**Chlorocebus sabaeus SLC25A4 (Solute carrier family 25 member 4)**

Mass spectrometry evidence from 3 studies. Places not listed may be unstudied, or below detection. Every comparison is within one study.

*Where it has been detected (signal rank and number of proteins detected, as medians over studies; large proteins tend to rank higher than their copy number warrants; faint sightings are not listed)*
  COS-7 cells	#1700 of 7900 (1 study)
  Vero E6 cells (Chlorocebus sabaeus with Severe acute respiratory syndrome coronavirus 2)	#1500 of 5200 (2 studies, 880 to 2200)
  Vero E6 cells	#1900 of 5100 (2 studies, 930 to 2800)